## ahcyl1 Adenosylhomocysteinase in Danio rerio [A5PMG3]

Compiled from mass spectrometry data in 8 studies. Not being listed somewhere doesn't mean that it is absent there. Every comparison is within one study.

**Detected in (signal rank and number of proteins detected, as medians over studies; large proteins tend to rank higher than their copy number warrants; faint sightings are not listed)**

* embryo	rank 390 of 1500 (1 study)
* heart atrium	rank 340 of 830 (1 study)
* gastrointestinal tract	rank 520 of 1700 (1 study)
* medulla oblongata	rank 390 of 580 (1 study)
* tectum and habenula	rank 460 of 720 (1 study)
* telencephalon	rank 470 of 700 (1 study)
* endothelial cells	rank 930 of 2000 (1 study)
* eye	rank 1100 of 2700 (1 study)
* larval trunk	rank 2400 of 5700 (1 study)
* larva	rank 2600 of 6000 (1 study)